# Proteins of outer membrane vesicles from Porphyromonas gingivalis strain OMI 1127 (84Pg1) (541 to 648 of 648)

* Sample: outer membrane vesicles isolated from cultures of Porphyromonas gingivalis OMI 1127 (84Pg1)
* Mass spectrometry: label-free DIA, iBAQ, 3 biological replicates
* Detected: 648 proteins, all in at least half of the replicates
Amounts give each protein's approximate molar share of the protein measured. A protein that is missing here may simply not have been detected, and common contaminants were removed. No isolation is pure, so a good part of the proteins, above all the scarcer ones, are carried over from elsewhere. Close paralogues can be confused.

rank	gene name	protein id	protein	share (ppm)	detected in
541	ppdK	A0AAE9X815	Pyruvate, phosphate dikinase	5.2	3/3
542	NY149_03295	A0AAE9XC41	Rhomboid family intramembrane serine protease	5.2	3/3
543	gcvT	A0AAF0BE54	Aminomethyltransferase	5	3/3
544	NY149_08435	A0AAE9XEA7	GLPGLI family protein	4.9	3/3
545	rnc	A0AAE9XCZ7	Ribonuclease 3	4.7	3/3
546	NY149_06840	A0AAE9XDD0	FprA family A-type flavoprotein	4.6	3/3
547	rplD	A0A1R4DUU5	Large ribosomal subunit protein uL4	4.5	3/3
548	rpoA	A0AAE9X6I6	DNA-directed RNA polymerase subunit alpha	4.5	3/3
549	rplQ	A0A134DRD8	Large ribosomal subunit protein bL17	4.4	3/3
550	rplC	A0A134DR72	Large ribosomal subunit protein uL3	4.4	3/3
551	NY149_09695	A0AAE9X6C9	V-type ATPase 116kDa subunit family protein	4.3	3/3
552	rpsC	A0A134DR85	Small ribosomal subunit protein uS3	4.2	3/3
553	gcvP	A0AAF0BDU3	glycine dehydrogenase (aminomethyl-transferring)	4.2	3/3
554	map	A0AAE9XD91	Methionine aminopeptidase	4.2	3/3
555	NY149_03600	A0AAE9X9S2	SPFH/Band 7/PHB domain protein	4.1	3/3
556	dapA	A0AAE9XEI0	4-hydroxy-tetrahydrodipicolinate synthase	4	2/3
557	NY149_11215	A0A134DMN3	Adenylyltransferase/cytidyltransferase family protein	4	3/3
558	NY149_07380	A0AAE9XDZ2	ABC transporter permease	4	3/3
559	rplE	A0A134DR95	Large ribosomal subunit protein uL5	3.9	3/3
560	NY149_00995	A0AAE9X6I0	LysM domain-containing protein	3.8	3/3
561	NY149_02260	A0AAE9X7J5	DUF4296 domain-containing protein	3.8	3/3
562	NY149_08470	A0AAE9X9X5	SAM-dependent methyltransferase	3.8	3/3
563	rplB	A0A134DR74	Large ribosomal subunit protein uL2	3.7	3/3
564	NY149_10945	A0AAF0BBZ8	histidine kinase	3.7	3/3
565	NY149_10735	A0AAE9X688	LTA synthase family protein	3.6	3/3
566	NY149_02410	A0AAE9XBQ0	Sulfatase-like hydrolase/transferase	3.6	3/3
567	htpG	A0AAE9X711	Chaperone protein HtpG	3.6	3/3
568	NY149_01810	A0AAE9X942	Helix-hairpin-helix domain-containing protein	3.6	3/3
569	pnp	A0AAF0BCV2	Polyribonucleotide nucleotidyltransferase	3.5	3/3
570	clpX	A0AAE9X561	ATP-dependent Clp protease ATP-binding subunit ClpX	3.4	3/3
571	NY149_10880	A0AAE9XF31	C4-type zinc ribbon domain-containing protein	3.4	3/3
572	NY149_04095	A0AAF0BDY9	SDR family NAD(P)-dependent oxidoreductase	3.3	3/3
573	rpmE2	A0A134DPK1	Large ribosomal subunit protein bL31B	3.3	3/3
574	NY149_05405	A0AAE9XBR1	FtsX-like permease family protein	3.3	3/3
575	NY149_04915	A0A134DM55	SWIM zinc finger domain-containing protein	3.3	3/3
576	NY149_06990	A0AAE9X9G1	Acyl-CoA dehydrogenase family protein	3.3	3/3
577	NY149_07385	A0AAE9X4S7	FtsX-like permease family protein	3.3	3/3
578	fabH	A0AAF0BEJ2	Beta-ketoacyl-[acyl-carrier-protein] synthase III	3.2	3/3
579	NY149_07740	A0AAE9X4W6	LptF/LptG family permease	3.2	3/3
580	rocD	A0AAF0B922	ornithine aminotransferase	3.2	3/3
581	NY149_00510	A0AAE9X755	DUF4494 domain-containing protein	3.1	3/3
582	NY149_04980	A0AAF0BE44	TonB-dependent receptor	3.1	3/3
583	NY149_00650	A0AAE9XFK3	Translocation/assembly module TamB domain-containing protein	3.1	3/3
584	NY149_04360	A0AAE9XBC1	CoA transferase subunit A	3.1	3/3
585	murG	A0AAE9X4X2	UDP-N-acetylglucosamine--N-acetylmuramyl-(pentapeptide) pyrophosphoryl-undecaprenol N-acetylglucosamine transferase	3	3/3
586	NY149_03650	A0AAF0BCS7	Pyridoxal phosphate-dependent aminotransferase	3	3/3
587	hisS	A0AAE9X649	Histidine--tRNA ligase	3	3/3
588	fbp	A0AAE9XFP9	Fructose-1,6-bisphosphatase class 3	2.9	3/3
589	NY149_01375	A0AAF0BER7	arginine deiminase	2.9	3/3
590	NY149_11005	A0AAE9X6T7	Efflux RND transporter periplasmic adaptor subunit	2.8	3/3
591	NY149_04730	A0AAF0BFA9	Long-chain fatty acid--CoA ligase	2.8	3/3
592	NY149_04805	A0AAF0BEK7	LUD domain-containing protein	2.7	3/3
593	NY149_00670	A0AAE9X8Q0	Translocation/assembly module TamB domain-containing protein	2.7	3/3
594	NY149_04735	A0AAF0BE28	Glycosyltransferase family 4 protein	2.7	3/3
595	NY149_00015	A0AAE9X6G0	Acyltransferase family protein	2.7	3/3
596	NY149_09675	A0AAE9X7Q1	DUF2764 domain-containing protein	2.6	3/3
597	purC	A0AAE9XBN0	Phosphoribosylaminoimidazole-succinocarboxamide synthase	2.6	3/3
598	NY149_03975	A0AAE9XCB8	ABC transporter permease	2.6	3/3
599	pyrF	A0AAE9XAW0	Orotidine 5'-phosphate decarboxylase	2.6	3/3
600	ribBA	A0AAF0BGU0	Riboflavin biosynthesis protein RibBA	2.5	3/3
601	NY149_09250	A0A134DRW1	SoxR reducing system RseC family protein	2.3	2/3
602	NY149_00980	A0AAF0BEM3	Tetratricopeptide repeat protein	2.3	3/3
603	rpsJ	A0A134DR91	Small ribosomal subunit protein uS10	2.3	3/3
604	mreC	A0AAF0BDR7	Cell shape-determining protein MreC	2.3	3/3
605	NY149_07585	A0AAF0B7Q5	MATE family efflux transporter	2.2	3/3
606	pepT	A0AAF0BD71	Peptidase T	2.1	3/3
607	NY149_07400	A0AAE9X6X7	Efflux RND transporter periplasmic adaptor subunit	2	3/3
608	ahpC	A0A134DQ44	Alkyl hydroperoxide reductase C	2	2/3
609	NY149_01590	A0AAF0BCD5	Aspartate ammonia-lyase	2	3/3
610	rplM	A0A134DRV5	Large ribosomal subunit protein uL13	1.9	3/3
611	dnaN	A0AAF0BBW7	Beta sliding clamp	1.8	2/3
612	NY149_07375	A0AAF0BCI0	ABC transporter ATP-binding protein	1.8	3/3
613	NY149_04135	A0AAE9XCD9	Tetratricopeptide repeat protein	1.7	3/3
614	NY149_01495	A0A134DNM6	CvpA family protein	1.7	3/3
615	NY149_03775	A0AAE9XB59	DUF3822 family protein	1.6	3/3
616	NY149_03940	A0AAE9XGR0	Anaerobic ribonucleoside triphosphate reductase	1.6	3/3
617	NY149_02345	A0AAF0B8S1	Protein BatD	1.5	3/3
618	NY149_04285	A0AAE9X9Y9	SGNH/GDSL hydrolase family protein	1.5	3/3
619	NY149_09880	A0AAF0BE73	Sugar transferase	1.4	3/3
620	NY149_04895	A0AAF0BE38	Calcium/sodium antiporter	1.4	2/3
621	lpdA	A0AAF0BDS2	Dihydrolipoyl dehydrogenase	1.4	3/3
622	panC	A0AAE9XCI6	Pantothenate synthetase	1.4	3/3
623	NY149_07900	A0AAE9XIL4	Purine nucleoside phosphorylase	1.4	3/3
624	trkA	A0A134DMC2	Trk system potassium uptake protein TrkA	1.3	3/3
625	mutA	A0AAE9XEF7	Methylmalonyl-CoA mutase small subunit	1.3	2/3
626	NY149_04740	A0AAE9XGY6	Iron-containing alcohol dehydrogenase	1.3	3/3
627	NY149_03125	A0AAE9XFR2	GNAT family N-acetyltransferase	1.2	3/3
628	NY149_08310	A0AAE9X5X8	SPOR domain-containing protein	1.1	3/3
629	feoB	A0AAF0B918	Ferrous iron transport protein B	1.1	3/3
630	NY149_03990	A0AAF0B926	1-acyl-sn-glycerol-3-phosphate acyltransferase	1.1	2/3
631	NY149_02450	A0AAE9XG69	Uncharacterized protein	1.1	2/3
632	holB	A0AAE9X915	DNA polymerase III subunit delta	1	2/3
633	NY149_06985	A0AAE9XD92	Electron transfer flavoprotein subunit alpha/FixB family protein	0.87	3/3
634	NY149_03955	A0AAE9XCM7	Rne/Rng family ribonuclease	0.85	3/3
635	rpoC	A0AAF0BBI8	DNA-directed RNA polymerase subunit beta'	0.64	3/3
636	raiA	A0AAE9X5J6	Ribosome-associated translation inhibitor RaiA	0.56	2/3
637	hutH	A0AAE9XFQ8	Histidine ammonia-lyase	0.54	2/3
638	NY149_05225	A0AAE9XH36	Iron-sulfur cluster carrier protein	0.53	3/3
639	pruA	A0AAF0BEF5	L-glutamate gamma-semialdehyde dehydrogenase	0.52	3/3
640	rny	A0A134DS10	Ribonuclease Y	0.51	3/3
641	NY149_09630	A0AAF0BBQ7	Cation:proton antiporter	0.5	3/3
642	pdxA	A0AAF0BC15	4-hydroxythreonine-4-phosphate dehydrogenase PdxA	0.48	3/3
643	NY149_04645	A0A2D2NA19	Vitamin B12-dependent ribonucleotide reductase	0.43	2/3
644	ileS	A0AAF0BE45	Isoleucine--tRNA ligase	0.4	2/3
645	NY149_01950	A0AAF0BCF9	ABC transporter ATP-binding protein	0.27	2/3
646	thrS	A0AAE9XCQ1	Threonine--tRNA ligase	0.23	3/3
647	glmM	A0AAE9XGW1	Phosphoglucosamine mutase	0.12	2/3
648	NY149_09710	A0AAF0BBR3	RelA/SpoT family protein	0.07	2/3